# Gamma-adducin (ADD3), Homo sapiens (entries 1 to 255 of 1020)

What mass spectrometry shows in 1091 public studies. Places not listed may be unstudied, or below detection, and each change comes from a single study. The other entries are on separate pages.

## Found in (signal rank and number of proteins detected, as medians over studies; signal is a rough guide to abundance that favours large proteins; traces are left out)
perirhinal cortex  #270 of 4900 (1 study)
CA1 region of hippocampus  #280 of 5300 (1 study)
dorsolateral prefrontal cortex  #220 of 2800 (1 study)
entorhinal cortex  #300 of 4800 (1 study)
premotor cortex  #270 of 3700 (1 study)
olfactory bulb  #260 of 3000 (2 studies, 190 to 330)
osteoblasts  #420 of 7100 (1 study)
cardiac microtissue  #300 of 3300 (1 study)
bone marrow mesenchymal stromal cells  #370 of 4800 (2 studies, 95 to 640)
trigeminal ganglion  #260 of 2300 (1 study)
iPSC-derived retinal pigment epithelium  #480 of 7600 (1 study)
cerebellum  #350 of 3700 (5 studies, 270 to 740)
meningioma  #190 of 1100 (3 studies, 130 to 190)
iris  #320 of 2800 (1 study)
kidney tubulointerstitium  #520 of 6800 (1 study)
hippocampus  #430 of 4100 (4 studies, 250 to 710)
brainstem  #420 of 4000 (1 study)
medulla oblongata  #380 of 2900 (1 study)
middle temporal gyrus  #410 of 3200 (1 study)
cerebral cortex  #530 of 5500 (5 studies, 470 to 820)
Purkinje cells  #420 of 3400 (1 study)
lentoid bodies  #680 of 8700 (1 study)
temporal cortex  #510 of 4800 (2 studies, 470 to 550)
meninges  #390 of 2800 (2 studies, 340 to 440)
dermal microvascular endothelial cells  #610 of 6500 (1 study)
amygdala  #320 of 1700 (1 study)
retinal pigment epithelium  #660 of 7100 (1 study)
skeletal muscle myotubes  #460 of 3400 (2 studies, 270 to 640)
midbrain organoids  #640 of 6300 (1 study)
induced hepatocytes  #620 of 5900 (1 study)
glioblastoma tumor  #450 of 3100 (1 study)
KM12L4a cells  #620 of 5600 (1 study)
sensorimotor cortex  #460 of 3200 (1 study)
choroid plexus organoids  #650 of 6300 (1 study)
naive T cells  #610 of 5400 (1 study)
retina  #530 of 4100 (2 studies, 300 to 770)
LS1034 cells  #740 of 7900 (1 study)
mitral valve  #470 of 3000 (1 study)
synovial membrane  #720 of 7000 (1 study)
brain  #600 of 4700 (5 studies, 370 to 840)
dentate gyrus  #620 of 4900 (1 study)
white matter  #400 of 2000 (6 studies, 350 to 550)
frontal cortex  #530 of 3500 (6 studies, 260 to 920)
myospheres  #440 of 2500 (1 study)
HCA2 fibroblasts  #400 of 2000 (1 study)
CD4+CCR6+ T cells  #640 of 5000 (1 study)
prefrontal cortex  #370 of 1600 (3 studies, 290 to 460)
substantia nigra  #640 of 4800 (3 studies, 390 to 670)
differentiated neural progenitor cells  #710 of 5900 (1 study)
HFFF-TERT fibroblasts (Homo sapiens with human cytomegalovirus)  #730 of 5800 (1 study)
glomeruli  #600 of 3800 (2 studies, 480 to 720)
peripheral blood mononuclear cells  #760 of 5900 (5 studies, 680 to 1100)
vestibular schwannoma  #230 of 530 (1 study)
infected red blood cells (Plasmodium falciparum with Homo sapiens)  #430 of 1900 (1 study)
colon goblet cells  #820 of 6800 (1 study)
hippocampal graft (Homo sapiens with Mus musculus)  #870 of 7600 (1 study)
iPSC-derived astrocytes (Homo sapiens with JC polyomavirus)  #880 of 7600 (1 study)
LGG275 astrocytoma cells  #740 of 5300 (1 study)
occipital cortex  #630 of 3800 (1 study)
memory T cells  #770 of 5500 (1 study)
HPAC cells  #820 of 6100 (1 study)
HFFF2 cells  #850 of 6700 (1 study)
temporal lobe  #640 of 3800 (1 study)
liver endothelial cells  #980 of 8400 (1 study)
metastatic pancreatic ductal adenocarcinoma tumor  #900 of 7000 (1 study)
kidney cortex  #740 of 4600 (2 studies, 700 to 770)
SW1463 cells  #1000 of 8600 (1 study)
neural retina  #310 of 810 (1 study)
conventional CD4+ T cells  #600 of 3000 (1 study)
parietal cortex  #670 of 3700 (1 study)
patient-derived tumoroids  #910 of 6600 (1 study)
hepatic progenitor cells  #650 of 3400 (1 study)
Flp-In T-REx 293 cells  #1000 of 8300 (1 study)
glomerulus  #490 of 1800 (4 studies, 410 to 950)
ovary  #720 of 3600 (2 studies, 630 to 810)
valve interstitial cells  #1000 of 7600 (1 study)
cerebellar cortex  #460 of 1500 (1 study)
NCI-H929 cells  #1100 of 8500 (1 study)
HFFF-TERT fibroblasts  #1000 of 6900 (2 studies, 890 to 1100)
intestinal organoid monolayers (Homo sapiens with microbial community)  #970 of 6300 (1 study)
intestinal epithelial cell monolayers  #900 of 5500 (1 study)
iPSC-derived astrocytes  #1000 of 6800 (4 studies, 750 to 4300)
kidney tubules  #860 of 5000 (1 study)
hepatocyte-like cells  #710 of 3300 (1 study)
NP/inner annulus fibrosus  #390 of 990 (1 study)
KM12 cells  #920 of 5500 (2 studies, 880 to 970)
hepatic stellate cells  #1000 of 6400 (1 study)
blood neutrophils  #730 of 3500 (10 studies, middle half 630 to 860)
LS180 cells  #1300 of 11000 (1 study)
K029A cells  #1000 of 6600 (1 study)
KYSE-270 cells  #1100 of 8300 (1 study)
craniopharyngioma  #760 of 3600 (1 study)
mesangial cells  #1100 of 6800 (1 study)
enteroids  #1000 of 6300 (1 study)
intermediate monocytes  #830 of 4100 (1 study)
ileum  #780 of 3500 (1 study)
right atrium  #950 of 5200 (2 studies, 930 to 980)
transplanted colon organoids  #900 of 4700 (1 study)
synovial fibroblasts  #840 of 4100 (2 studies, 340 to 1300)
CD3+ T cells  #740 of 3100 (1 study)
liver sinusoidal endothelial cells  #1100 of 6800 (1 study)
thoracic aorta  #1100 of 6800 (1 study)
motor cortex  #730 of 3000 (1 study)
colon mucosa  #820 of 3700 (4 studies, 790 to 840)
SNU-387 cells  #1100 of 6300 (2 studies, 510 to 1600)
amnion  #620 of 2100 (1 study)
TIG-3 cells  #1100 of 6700 (1 study)
coronary artery smooth muscle cells  #820 of 3600 (2 studies, 750 to 890)
honeycomb cyst airway  #820 of 3500 (1 study)
kidney  #780 of 3200 (7 studies, 660 to 1000)
cardiac fibroblasts  #780 of 3200 (2 studies, 640 to 930)
nasal mucosa  #880 of 4000 (1 study)
iPSC-derived cardioids  #940 of 4600 (1 study)
high-grade glioma  #820 of 3500 (2 studies, 750 to 890)
left atrium  #1000 of 5300 (1 study)
SGBS preadipocytes  #720 of 2600 (1 study)
brown adipocytes  #770 of 3100 (1 study)
meibomian gland carcinoma cells  #860 of 3800 (1 study)
colorectal adenoma  #1000 of 5200 (2 studies, 710 to 1300)
umbilical cord blood  #660 of 2200 (1 study)
stem cell-derived cardiomyocyte aggregates  #890 of 4000 (1 study)
cytotrophoblast progenitor cells  #770 of 2900 (1 study)
lung endothelial cells  #1300 of 8500 (1 study)
dental pulp stem cells  #940 of 4400 (1 study)
iPSC-derived cardiomyocytes  #970 of 4600 (8 studies, middle half 880 to 1200)
medulloblastoma tumor  #1300 of 8300 (1 study)
dermis  #720 of 2500 (2 studies, 660 to 780)
mesenchymal stem cells  #1000 of 4800 (4 studies, 900 to 1700)
TT cells  #1300 of 8100 (1 study)
skin  #870 of 3600 (8 studies, middle half 660 to 1100)
B cells  #780 of 2900 (3 studies, 710 to 1600)
neutrophils  #810 of 3100 (4 studies, 470 to 1700)
exocrine pancreas  #1100 of 5800 (2 studies, 980 to 1200)
CD4+ T cells  #1100 of 5200 (4 studies, 590 to 1800)
iPSC-derived podocytes  #850 of 3400 (1 study)
testis  #910 of 3900 (2 studies, 630 to 1200)
HFFF-TERT fibroblasts (Homo sapiens with Vaccinia virus)  #1200 of 6900 (2 studies, 1100 to 1300)
regulatory T cells  #820 of 3100 (1 study)
myotubes  #900 of 3700 (2 studies, 700 to 1100)
CD8+ T cells  #730 of 2400 (2 studies, 700 to 750)
renal proximal tubular epithelial cells  #1300 of 7500 (1 study)
pancreatic tumor  #1100 of 5100 (4 studies, 910 to 1400)
MRC-5 cells (Homo sapiens with Simian adenovirus Y25 with Severe acute respiratory syndrome coronavirus 2)  #1200 of 5900 (1 study)
medulloblastoma  #1300 of 7700 (2 studies, 1300 to 1400)
small airway  #780 of 2600 (1 study)
PSN1 cells  #1400 of 8900 (1 study)
aortic smooth muscle cells  #1100 of 5300 (1 study)
ERα-CALUX cells  #1100 of 4700 (1 study)
renal proximal tubular epithelial cells (Homo sapiens with BK polyomavirus)  #1400 of 7500 (1 study)
fibroblasts (Homo sapiens with Murine respirovirus)  #1300 of 7300 (1 study)
cardiac organoids  #1100 of 5200 (2 studies, 400 to 1900)
cerebral organoids  #1200 of 5400 (9 studies, middle half 960 to 1600)
Tig120 fibroblasts  #930 of 3500 (1 study)
kidney organoids  #980 of 3800 (2 studies, 650 to 1300)
tubulointerstitium  #570 of 1300 (1 study)
ReN-derived astrocytes  #770 of 2300 (1 study)
iPSC-derived midbrain progenitor cells  #1300 of 6700 (1 study)
intestine  #780 of 2400 (2 studies, 310 to 1200)
platelets  #900 of 3100 (7 studies, 580 to 1600)
thyroid gland  #1000 of 4100 (2 studies, 970 to 1100)
Huh7 cells (Homo sapiens with SARS coronavirus)  #1300 of 6500 (1 study)
colon  #1100 of 4300 (8 studies, middle half 840 to 1300)
T cells  #1000 of 3900 (6 studies, 580 to 2400)
dermal fibroblasts  #1200 of 5700 (9 studies, middle half 1100 to 1800)
kidney endothelial cells  #1500 of 8500 (1 study)
brain endothelial cells  #1500 of 8500 (1 study)
placenta barrier model  #1400 of 7000 (1 study)
hESC-derived organoids  #1400 of 7200 (1 study)
bone marrow mesenchymal stem cells  #1200 of 5500 (2 studies, 1200 to 1300)
blood platelets  #730 of 1900 (3 studies, 520 to 740)
skin fibroblasts  #1000 of 3900 (8 studies, middle half 650 to 1200)
Caco-2 cells (Homo sapiens with Severe acute respiratory syndrome coronavirus 2)  #1200 of 5100 (4 studies, 970 to 3200)
KM12C cells  #1400 of 6800 (1 study)
muscle-tendon tissue  #920 of 3000 (1 study)
uterosacral ligament  #500 of 870 (1 study)
skin tumor  #1400 of 6500 (1 study)
anus  #850 of 2600 (1 study)
tumor  #1300 of 6200 (1 study)
pancreatic stellate cells  #890 of 2800 (2 studies, 570 to 1200)
Huh7 cells (Homo sapiens with Severe acute respiratory syndrome coronavirus 2)  #1300 of 5900 (2 studies, 1200 to 1400)
RC-K8 cells  #1500 of 7800 (1 study)
Caco-2 cells  #1200 of 4900 (6 studies, 640 to 2700)
mammary xenograft tumor (Homo sapiens with Mus musculus)  #1500 of 8100 (1 study)
esophagus  #1200 of 4600 (4 studies, 1100 to 2000)
lung tumor  #1200 of 4700 (5 studies, 970 to 1900)
right atrial appendage  #1100 of 3900 (1 study)
adipose tissue mast cells  #940 of 3000 (1 study)
chronic lymphocytic leukemia cells  #1100 of 3800 (3 studies, 900 to 1100)
urinary bladder  #1200 of 4600 (1 study)
Huh7 cells  #1500 of 7200 (11 studies, middle half 1400 to 2100)
pericytes  #1400 of 6500 (1 study)
breast  #890 of 2600 (5 studies, 680 to 1500)
colon organoids  #1000 of 3300 (3 studies, 830 to 1000)
breast lobules  #530 of 900 (1 study)
pancreatic tumor epithelium  #990 of 3200 (1 study)
CD8+ CAR-T cells  #1400 of 6400 (1 study)
thyroid  #770 of 1900 (1 study)
iPSC-derived endothelial cells  #1500 of 6700 (1 study)
heart left ventricle  #1300 of 5500 (3 studies, 1200 to 1600)
mature scar  #670 of 1400 (1 study)
skin mast cells  #970 of 2900 (1 study)
KBM-7 cells  #1600 of 7500 (1 study)
colorectal cancer organoids  #1400 of 6200 (3 studies, 1200 to 2000)
liver metastasis  #1500 of 7000 (1 study)
lung  #1000 of 3200 (8 studies, middle half 780 to 1100)
neural stem cells  #1700 of 8400 (2 studies, 1400 to 2000)
JJN-3 cells  #1700 of 8400 (1 study)
iPSC-derived neural cells  #1700 of 8300 (1 study)
CD34+ hematopoietic stem/progenitor cells  #1600 of 7000 (1 study)
LX-2 cells  #1600 of 7300 (2 studies, 1400 to 1800)
fibroblasts  #1400 of 5700 (6 studies, 1200 to 2400)
MRC-5 cells  #1300 of 4700 (2 studies, 1000 to 1600)
AsPC-1 cells  #1200 of 4000 (3 studies, 1000 to 1200)
aortic valve  #1200 of 3800 (1 study)
alveoli  #710 of 1400 (1 study)
cardiac endothelial cells  #1800 of 8400 (1 study)
ALL-SIL cells  #1100 of 3300 (1 study)
activated CD4+ T cells  #1100 of 3400 (1 study)
pancreatic tumor stroma  #840 of 1900 (1 study)
myocardium  #1000 of 2800 (1 study)
dental pulp  #570 of 870 (1 study)
pancreatic duct-like organoids  #1400 of 5200 (2 studies, 1200 to 1500)
HCCLM3 cells  #1500 of 5800 (1 study)
AML blasts  #1500 of 5800 (2 studies, 1300 to 1600)
aortic endothelial cells  #1500 of 6100 (2 studies)
QBI-293 cells  #1600 of 7000 (1 study)
fibroblastic foci  #870 of 2000 (2 studies, 860 to 890)
visceral adipose tissue  #930 of 2300 (3 studies, 770 to 980)
embryonic stem cells  #1700 of 7100 (6 studies, 930 to 2100)
pheochromocytoma cells  #1200 of 3600 (1 study)
DKFZ-BT40 cells  #1500 of 5600 (1 study)
U-87 MG cells  #1700 of 7400 (3 studies, 1400 to 2300)
blood outgrowth endothelial cells  #1800 of 8300 (1 study)
gastric cancer cell lines  #1700 of 7500 (1 study)
CD4+ CAR-T cells  #1400 of 5100 (1 study)
heart  #1300 of 4200 (3 studies, 680 to 1900)
jejunal enteroids  #1600 of 6700 (1 study)
monocytes  #1100 of 3100 (2 studies, 930 to 1300)
Panc 10.05 cells  #1500 of 5500 (1 study)
kidney tubular epithelial cells  #1900 of 9200 (1 study)
brainstem organoids  #1100 of 3000 (1 study)
temporal artery  #1300 of 4200 (1 study)
thrombus  #700 of 1200 (1 study)
iPSC-derived midbrain dopaminergic neurons  #1700 of 6800 (2 studies, 770 to 2600)
SU.86.86 cells  #1800 of 7900 (1 study)
thymus  #1100 of 3100 (1 study)
cortical organoids  #1400 of 4900 (4 studies, 380 to 2000)
adrenal gland  #1600 of 6300 (3 studies, 1000 to 2200)
KURAMOCHI cells  #1500 of 5100 (1 study)
jejunal mucosa  #1600 of 6400 (1 study)
low-density neutrophils  #1200 of 3200 (1 study)
Calu-3 cells (Homo sapiens with Severe acute respiratory syndrome coronavirus 2)  #1800 of 7400 (4 studies, 1500 to 3200)
293T cells  #1800 of 7600 (1 study)
melanoma  #1800 of 7300 (3 studies, 1500 to 2300)
foreskin fibroblasts  #1500 of 5100 (2 studies, 780 to 2200)